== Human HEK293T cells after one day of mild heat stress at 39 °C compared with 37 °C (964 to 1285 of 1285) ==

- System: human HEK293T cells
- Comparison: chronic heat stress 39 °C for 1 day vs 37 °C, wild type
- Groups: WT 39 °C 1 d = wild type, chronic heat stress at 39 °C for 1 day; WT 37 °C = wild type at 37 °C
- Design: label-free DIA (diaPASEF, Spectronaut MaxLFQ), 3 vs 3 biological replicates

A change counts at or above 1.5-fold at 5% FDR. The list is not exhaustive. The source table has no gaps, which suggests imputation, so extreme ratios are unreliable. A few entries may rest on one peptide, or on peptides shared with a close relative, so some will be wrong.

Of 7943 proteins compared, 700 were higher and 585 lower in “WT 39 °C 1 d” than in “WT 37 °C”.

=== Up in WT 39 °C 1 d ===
- PIAS1 E3 SUMO-protein ligase PIAS1: 1.6x
- NHLRC3 NHL repeat-containing protein 3: 1.6x
- ZNF512 Zinc finger protein 512: 1.6x
- KIF14 Kinesin-like protein KIF14: 1.6x
- H2BC11/H2BC21 Histone H2B type 1-J: 1.6x
- ZBTB33 Transcriptional regulator Kaiso: 1.6x
- PGS1 CDP-diacylglycerol--glycerol-3-phosphate 3-phosphatidyltransferase, mitochondrial: 1.6x
- DNAJB12 DnaJ homolog subfamily B member 12: 1.6x
- GPC6 Glypican-6: 1.6x
- UBE2C Ubiquitin-conjugating enzyme E2 C: 1.6x
- EFNB1 Ephrin-B1: 1.6x
- SMARCC2 SWI/SNF complex subunit SMARCC2: 1.6x
- TMEM230 Transmembrane protein 230: 1.6x
- H2BC20P/H2BC19P Putative histone H2B type 2-C: 1.6x
- APPL2 DCC-interacting protein 13-beta: 1.6x
- PCNT Pericentrin: 1.6x
- MTNAP1 Mitochondrial nucleoid-associated protein 1: 1.6x
- COLEC12 Collectin-12: 1.6x
- ACBD5 Acyl-CoA-binding domain-containing protein 5: 1.6x
- PHF8 Histone lysine demethylase PHF8: 1.6x
- SMAD3 Mothers against decapentaplegic homolog 3: 1.6x
- SPEN Msx2-interacting protein: 1.6x
- VMA22 Vacuolar ATPase assembly protein VMA22: 1.6x
- ZBTB48 Zinc finger and BTB domain-containing protein 48: 1.6x
- ARL10 ADP-ribosylation factor-like protein 10: 1.6x
- FAM53C Protein FAM53C: 1.6x
- LPIN1 Phosphatidate phosphatase LPIN1: 1.6x
- RBM23 Probable RNA-binding protein 23: 1.6x
- FBN2 Fibrillin-2: 1.6x
- SHCBP1 SHC SH2 domain-binding protein 1: 1.6x
- PRPF18 Pre-mRNA-splicing factor 18: 1.6x
- GNS N-acetylglucosamine-6-sulfatase: 1.6x
- B4GAT1 Beta-1,4-glucuronyltransferase 1: 1.6x
- MOCS1 Molybdenum cofactor biosynthesis protein 1: 1.6x
- KITLG Kit ligand: 1.6x
- ZBTB2 Zinc finger and BTB domain-containing protein 2: 1.6x
- CDKN2AIP CDKN2A-interacting protein: 1.6x
- EDEM3 ER degradation-enhancing alpha-mannosidase-like protein 3: 1.6x
- TMUB2 Transmembrane and ubiquitin-like domain-containing protein 2: 1.6x
- CCDC127 Coiled-coil domain-containing protein 127: 1.6x
- RXRB Retinoic acid receptor RXR-beta: 1.6x
- SESN1 Sestrin-1: 1.6x
- EEF1AKMT2 EEF1A lysine methyltransferase 2: 1.6x
- PCM1 Pericentriolar material 1 protein: 1.6x
- ZNF384 Zinc finger protein 384: 1.6x
- APOL2 Apolipoprotein L2: 1.6x
- DNAJB4 DnaJ homolog subfamily B member 4: 1.6x
- TIMM29 Mitochondrial import inner membrane translocase subunit Tim29: 1.6x
- RBM5 RNA-binding protein 5: 1.6x
- KDM4A Lysine-specific demethylase 4A: 1.6x
- HP1BP3 Heterochromatin protein 1-binding protein 3: 1.6x
- CDCA5 Sororin: 1.6x
- SMARCB1 SWI/SNF-related matrix-associated actin-dependent regulator of chromatin subfamily B member 1: 1.6x
- CLK2 Dual specificity protein kinase CLK2: 1.6x
- VPS72 Vacuolar protein sorting-associated protein 72 homolog: 1.6x
- SLC38A9 Neutral amino acid transporter 9: 1.6x
- ZNF22 Zinc finger protein 22: 1.6x
- GARRE1 Granule associated Rac and RHOG effector protein 1: 1.6x
- FOXP2 Forkhead box protein P2: 1.6x
- ACSS3 Acyl-CoA synthetase short-chain family member 3, mitochondrial: 1.6x
- DEK Protein DEK: 1.6x
- SMPDL3A Cyclic GMP-AMP phosphodiesterase SMPDL3A: 1.6x
- FTL Ferritin light chain: 1.6x
- TRIM41 E3 ubiquitin-protein ligase TRIM41: 1.6x
- ADGRL2 Adhesion G protein-coupled receptor L2: 1.6x
- DBT Lipoamide acyltransferase component of branched-chain alpha-keto acid dehydrogenase complex, mitochondrial: 1.6x
- PCBD2 Pterin-4-alpha-carbinolamine dehydratase 2: 1.6x
- HSPH1 Heat shock protein 105 kDa: 1.6x
- RNF14 E3 ubiquitin-protein ligase RNF14: 1.6x
- SPTLC1 Serine palmitoyltransferase 1: 1.6x
- KDM3A Lysine-specific demethylase 3A: 1.6x
- SLC41A3 Solute carrier family 41 member 3: 1.6x
- SNIP1 Smad nuclear-interacting protein 1: 1.6x
- IGF1R Insulin-like growth factor 1 receptor: 1.6x
- EN2 Homeobox protein engrailed-2: 1.6x
- MECP2 Methyl-CpG-binding protein 2: 1.6x
- ALG13 N-acetylglucosaminyldiphosphodolichol N-acetylglucosaminyltransferase: 1.6x
- PHC2 Polyhomeotic-like protein 2: 1.6x
- CRYBG3 Very large A-kinase anchor protein: 1.6x
- PAM Peptidyl-glycine alpha-amidating monooxygenase: 1.6x
- LENG1 Leukocyte receptor cluster member 1: 1.6x
- DCAF12 DDB1- and CUL4-associated factor 12: 1.6x
- PCYOX1 Prenylcysteine oxidase 1: 1.6x
- CGGBP1 CGG triplet repeat-binding protein 1: 1.6x
- H2BC13 Histone H2B type 1-L: 1.6x
- PPT1 Palmitoyl-protein thioesterase 1: 1.6x
- SQSTM1 Sequestosome-1: 1.6x
- PHC3 Polyhomeotic-like protein 3: 1.6x
- EDRF1 Erythroid differentiation-related factor 1: 1.6x
- HMGB2 High mobility group protein B2: 1.6x
- CTSL Procathepsin L: 1.6x
- CTSD Cathepsin D: 1.6x
- GUCY1B1 Guanylate cyclase soluble subunit beta-1: 1.6x
- RTF2 Replication termination factor 2: 1.6x
- DNASE2B Deoxyribonuclease-2-beta: 1.6x
- AKAP13 A-kinase anchor protein 13: 1.6x
- NPTX1 Neuronal pentraxin-1: 1.6x
- GPRC5C G-protein coupled receptor family C group 5 member C: 1.6x
- TFPT TCF3 fusion partner: 1.6x
- PDCD7 Programmed cell death protein 7: 1.6x
- RAB18 Ras-related protein Rab-18: 1.6x
- FOXO1 Forkhead box protein O1: 1.6x
- PRKCA Protein kinase C alpha type: 1.6x
- STARD7 StAR-related lipid transfer protein 7, mitochondrial: 1.6x
- ARID1B AT-rich interactive domain-containing protein 1B: 1.6x
- INA Alpha-internexin: 1.6x
- LYRM2 LYR motif-containing protein 2: 1.6x
- SPOP Speckle-type POZ protein: 1.6x
- TMOD1 Tropomodulin-1: 1.6x
- RCN1 Reticulocalbin-1: 1.6x
- SUN1 SUN domain-containing protein 1: 1.6x
- CLSTN1 Calsyntenin-1: 1.6x
- NXT1 NTF2-related export protein 1: 1.6x
- ZNF800 Zinc finger protein 800: 1.6x
- ERVK3-1 Endogenous retrovirus group K3 member 1: 1.6x
- ANTXR2 Anthrax toxin receptor 2: 1.6x
- NXT2 NTF2-related export protein 2: 1.6x
- TCEAL4 Transcription elongation factor A protein-like 4: 1.6x
- RBBP5 Retinoblastoma-binding protein 5: 1.6x
- XPC DNA repair protein complementing XP-C cells: 1.6x
- MAFG/MAFK Transcription factor MafG: 1.6x
- KAT6A Histone acetyltransferase KAT6A: 1.6x
- SPTY2D1 Protein SPT2 homolog: 1.6x
- SIX5 Homeobox protein SIX5: 1.6x
- PTTG1 Securin: 1.6x
- MIS18BP1 Mis18-binding protein 1: 1.6x
- JRKL Jerky protein homolog-like: 1.6x
- NMNAT1 Nicotinamide/nicotinic acid mononucleotide adenylyltransferase 1: 1.6x
- DDX49 Probable ATP-dependent RNA helicase DDX49: 1.6x
- HJURP Holliday junction recognition protein: 1.6x
- ZNF428 Zinc finger protein 428: 1.6x
- FBLN1 Fibulin-1: 1.6x
- UBTF Nucleolar transcription factor 1: 1.6x
- IREB2 Iron-responsive element-binding protein 2: 1.6x
- ZFYVE1 Zinc finger FYVE domain-containing protein 1: 1.6x
- SELENOT Thioredoxin reductase-like selenoprotein T: 1.6x
- RNF40 E3 ubiquitin-protein ligase BRE1B: 1.5x
- MESD LRP chaperone MESD: 1.5x
- SCD5 Stearoyl-CoA desaturase 5: 1.5x
- PCDH7 Protocadherin-7: 1.5x
- SDCBP Syntenin-1: 1.5x
- SH3PXD2A SH3 and PX domain-containing protein 2A: 1.5x
- CENPW Centromere protein W: 1.5x
- RNF168 E3 ubiquitin-protein ligase RNF168: 1.5x
- SRCAP Helicase SRCAP: 1.5x
- NCOR1 Nuclear receptor corepressor 1: 1.5x
- ERLIN2 Erlin-2: 1.5x
- TMEM164 Transmembrane protein 164: 1.5x
- ZNF512B Zinc finger protein 512B: 1.5x
- LIPA Lysosomal acid lipase/cholesteryl ester hydrolase: 1.5x
- SYNE2 Nesprin-2: 1.5x
- ZNF644 Zinc finger protein 644: 1.5x
- DLGAP5 Disks large-associated protein 5: 1.5x
- SP2 Transcription factor Sp2: 1.5x
- H2AC20/H2AC18 Histone H2A type 2-C: 1.5x
- CTCF Transcriptional repressor CTCF: 1.5x
- TYMS Thymidylate synthase: 1.5x
- MTFR1L Mitochondrial fission regulator 1-like: 1.5x
- H2AC21 Histone H2A type 2-B: 1.5x
- ANKRD11 Ankyrin repeat domain-containing protein 11: 1.5x
- NSD1 Histone-lysine N-methyltransferase, H3 lysine-36 specific: 1.5x
- HNRNPH3 Heterogeneous nuclear ribonucleoprotein H3: 1.5x
- CTSV Cathepsin L2: 1.5x
- MGARP Protein MGARP: 1.5x
- PI4K2A Phosphatidylinositol 4-kinase type 2-alpha: 1.5x
- GPATCH1 G patch domain-containing protein 1: 1.5x
- CTDNEP1 CTD nuclear envelope phosphatase 1: 1.5x
- CADM1 Cell adhesion molecule 1: 1.5x
- FBRS Probable fibrosin-1: 1.5x
- NOSIP Nitric oxide synthase-interacting protein: 1.5x
- POT1 Protection of telomeres protein 1: 1.5x
- PRC1 Protein regulator of cytokinesis 1: 1.5x
- NUB1 NEDD8 ultimate buster 1: 1.5x
- ARID4B AT-rich interactive domain-containing protein 4B: 1.5x
- TXNRD2 Thioredoxin reductase 2, mitochondrial: 1.5x
- PRXL2A Peroxiredoxin-like 2A: 1.5x
- ATL3 Atlastin-3: 1.5x
- PNPLA6 Patatin-like phospholipase domain-containing protein 6: 1.5x
- MEF2D Myocyte-specific enhancer factor 2D: 1.5x
- SPECC1L Cytospin-A: 1.5x
- CANT1 Soluble calcium-activated nucleotidase 1: 1.5x
- BRMS1L Breast cancer metastasis-suppressor 1-like protein: 1.5x
- RBPJ Recombining binding protein suppressor of hairless: 1.5x
- SMARCE1 SWI/SNF-related matrix-associated actin-dependent regulator of chromatin subfamily E member 1: 1.5x
- GBA2 Non-lysosomal glucosylceramidase: 1.5x
- COQ8A Atypical kinase COQ8A, mitochondrial: 1.5x
- CBX2 Chromobox protein homolog 2: 1.5x
- ARID1A AT-rich interactive domain-containing protein 1A: 1.5x
- PIAS4 E3 SUMO-protein ligase PIAS4: 1.5x
- BAP1 Ubiquitin carboxyl-terminal hydrolase BAP1: 1.5x
- CENPT Centromere protein T: 1.5x
- ZFAND6 AN1-type zinc finger protein 6: 1.5x
- NRP1 Neuropilin-1: 1.5x
- ZMYND11 Zinc finger MYND domain-containing protein 11: 1.5x
- ISCA2 Iron-sulfur cluster assembly 2 homolog, mitochondrial: 1.5x
- H1-10 Histone H1.10: 1.5x
- PURA Transcriptional activator protein Pur-alpha: 1.5x
- EAPP E2F-associated phosphoprotein: 1.5x
- CSNK1D Casein kinase I isoform delta: 1.5x
- AHDC1 Transcription factor Gibbin: 1.5x
- FBXW11 F-box/WD repeat-containing protein 11: 1.5x
- PEAK1 Inactive tyrosine-protein kinase PEAK1: 1.5x
- MSL1 Male-specific lethal 1 homolog: 1.5x
- SYNE1 Nesprin-1: 1.5x
- CETN2 Centrin-2: 1.5x
- SLC9A1 Sodium/hydrogen exchanger 1: 1.5x
- KDM2A Lysine-specific demethylase 2A: 1.5x
- DIDO1 Death-inducer obliterator 1: 1.5x
- LRRC8A Volume-regulated anion channel subunit LRRC8A: 1.5x
- MCUR1 Mitochondrial calcium uniporter regulator 1: 1.5x
- SNRNP35 U11/U12 small nuclear ribonucleoprotein 35 kDa protein: 1.5x
- STRIP2 Striatin-interacting protein 2: 1.5x
- ZEB2 Zinc finger E-box-binding homeobox 2: 1.5x
- LYSMD2 LysM and putative peptidoglycan-binding domain-containing protein 2: 1.5x
- TP53BP1 TP53-binding protein 1: 1.5x
- PLPBP Pyridoxal phosphate homeostasis protein: 1.5x
- CENPL Centromere protein L: 1.5x
- LRCH3 DISP complex protein LRCH3: 1.5x

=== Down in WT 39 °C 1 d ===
- DCAF10 DDB1- and CUL4-associated factor 10: 1.6x
- NUDT8 Mitochondrial coenzyme A diphosphatase NUDT8: 1.6x
- PFAS Phosphoribosylformylglycinamidine synthase: 1.6x
- STXBP6 Syntaxin-binding protein 6: 1.6x
- SOX5 Transcription factor SOX-5: 1.6x
- MINK1 Misshapen-like kinase 1: 1.6x
- ALDH16A1 Aldehyde dehydrogenase family 16 member A1: 1.6x
- ZNF446 Zinc finger protein 446: 1.6x
- SQOR Sulfide:quinone oxidoreductase, mitochondrial: 1.6x
- ADA Adenosine deaminase: 1.6x
- CCS Copper chaperone for superoxide dismutase: 1.6x
- ARRB2 Beta-arrestin-2: 1.6x
- PEX3 Peroxisomal biogenesis factor 3: 1.6x
- DTX2 Probable E3 ubiquitin-protein ligase DTX2: 1.6x
- BRIP1 Fanconi anemia group J protein: 1.6x
- QARS1 Glutamine--tRNA ligase: 1.6x
- FKBP9 Peptidyl-prolyl cis-trans isomerase FKBP9: 1.6x
- FHL3 Four and a half LIM domains protein 3: 1.6x
- MRPL58 Large ribosomal subunit protein mL62: 1.6x
- GAMT Guanidinoacetate N-methyltransferase: 1.6x
- GIPC3 PDZ domain-containing protein GIPC3: 1.5x
- PCYT2 Ethanolamine-phosphate cytidylyltransferase: 1.5x
- MRPS18A Large ribosomal subunit protein mL66: 1.5x
- ERO1B ERO1-like protein beta: 1.5x
- DNAJC2 DnaJ homolog subfamily C member 2: 1.5x
- ZNF277 Zinc finger protein 277: 1.5x
- HOMER1 Homer protein homolog 1: 1.5x
- NFKBIE NF-kappa-B inhibitor epsilon: 1.5x
- CTSC Dipeptidyl peptidase 1: 1.5x
- XRN1 5'-3' exoribonuclease 1: 1.5x
- METTL5 rRNA N(6)-adenosine-methyltransferase METTL5: 1.5x
- PTP4A1 Protein tyrosine phosphatase type IVA 1: 1.5x
- A0A494C0F3 EXPERA domain-containing protein: 1.5x
- TTC19 Tetratricopeptide repeat protein 19, mitochondrial: 1.5x
- GALK1 Galactokinase: 1.5x
- SRBD1 S1 RNA-binding domain-containing protein 1: 1.5x
- PAN2 PAN2-PAN3 deadenylation complex catalytic subunit PAN2: 1.5x
- HTT Huntingtin: 1.5x
- SMYD3 Histone-lysine N-methyltransferase SMYD3: 1.5x
- ADSS2 Adenylosuccinate synthetase isozyme 2: 1.5x
- PLXNA1 Plexin-A1: 1.5x
- STK39 STE20/SPS1-related proline-alanine-rich protein kinase: 1.5x
- RPL22L1 Ribosomal protein eL22-like: 1.5x
- COMTD1 Catechol O-methyltransferase domain-containing protein 1: 1.5x
- CDS1 Phosphatidate cytidylyltransferase 1: 1.5x
- SYT1 Synaptotagmin-1: 1.5x
- MRPL50 Large ribosomal subunit protein mL50: 1.5x
- NAA38 N-alpha-acetyltransferase 38, NatC auxiliary subunit: 1.5x
- CSNK1G3 Casein kinase I isoform gamma-3: 1.5x
- ACACA Acetyl-CoA carboxylase 1: 1.5x
- ZNHIT2 Zinc finger HIT domain-containing protein 2: 1.5x
- TNKS1BP1 182 kDa tankyrase-1-binding protein: 1.5x
- SELENOI Ethanolaminephosphotransferase 1: 1.5x
- TSEN54 tRNA-splicing endonuclease subunit Sen54: 1.5x
- DUS2 tRNA-dihydrouridine(20) synthase [NAD(P)+]-like: 1.5x
- RBMS2 RNA-binding motif, single-stranded-interacting protein 2: 1.5x
- DNAJC21 DnaJ homolog subfamily C member 21: 1.5x
- INF2 Inverted formin-2: 1.5x
- ZNRD2 Protein ZNRD2: 1.5x
- MAN2A1 Alpha-mannosidase 2: 1.5x
- PSME4 Proteasome activator complex subunit 4: 1.5x
- SCO2 Protein SCO2 homolog, mitochondrial: 1.5x
- GFM2 Ribosome-releasing factor 2, mitochondrial: 1.5x
- RBFA Putative ribosome-binding factor A, mitochondrial: 1.5x
- ARL5B ADP-ribosylation factor-like protein 5B: 1.5x
- DYNLT2B Dynein light chain Tctex-type protein 2B: 1.5x
- ADAT3 Probable inactive tRNA-specific adenosine deaminase-like protein 3: 1.5x
- HMOX1 Heme oxygenase 1: 1.5x
- TECPR1 Tectonin beta-propeller repeat-containing protein 1: 1.5x
- MRPL15 Large ribosomal subunit protein uL15m: 1.5x
- GSTCD Glutathione S-transferase C-terminal domain-containing protein: 1.5x
- REEP2 Receptor expression-enhancing protein 2: 1.5x
- FAHD2A Oxaloacetate tautomerase FAHD2A, mitochondrial: 1.5x
- PPIC Peptidyl-prolyl cis-trans isomerase C: 1.5x
- SORBS3 Vinexin: 1.5x
- PAQR7 Membrane progestin receptor alpha: 1.5x
- DDX51 ATP-dependent RNA helicase DDX51: 1.5x
- SFXN2 Sideroflexin-2: 1.5x
- GALK2 N-acetylgalactosamine kinase: 1.5x
- PIR Pirin: 1.5x
- UCHL3 Ubiquitin carboxyl-terminal hydrolase: 1.5x
- SEPTIN3 Neuronal-specific septin-3: 1.5x
- ADISSP Adipose-secreted signaling protein: 1.5x
- DUSP9 Dual specificity protein phosphatase 9: 1.5x
- RGS10 Regulator of G-protein signaling 10: 1.5x
- PHYHD1 Phytanoyl-CoA dioxygenase domain-containing protein 1: 1.5x
- MRPL14 Large ribosomal subunit protein uL14m: 1.5x
- ANKRD13A Ankyrin repeat domain-containing protein 13A: 1.5x
- MVK Mevalonate kinase: 1.5x
- THTPA Thiamine-triphosphatase: 1.5x
- SMIM1 Small integral membrane protein 1: 1.5x
- MRPL20 Large ribosomal subunit protein bL20m: 1.5x
- FABP5 Fatty acid-binding protein 5: 1.5x
- FAM107B Protein FAM107B: 1.5x
- ARL13B ADP-ribosylation factor-like protein 13B: 1.5x
- RABEPK Rab9 effector protein with kelch motifs: 1.5x
- RPUSD3 Mitochondrial mRNA pseudouridine synthase RPUSD3: 1.5x
- SRM Spermidine synthase: 1.5x
- PLCG1 1-phosphatidylinositol 4,5-bisphosphate phosphodiesterase gamma-1: 1.5x
- DGKZ Diacylglycerol kinase zeta: 1.5x
- SURF1 Surfeit locus protein 1: 1.5x
- DSCC1 Sister chromatid cohesion protein DCC1: 1.5x
- ALKBH3 Alpha-ketoglutarate-dependent dioxygenase alkB homolog 3: 1.5x
- USP13 Ubiquitin carboxyl-terminal hydrolase 13: 1.5x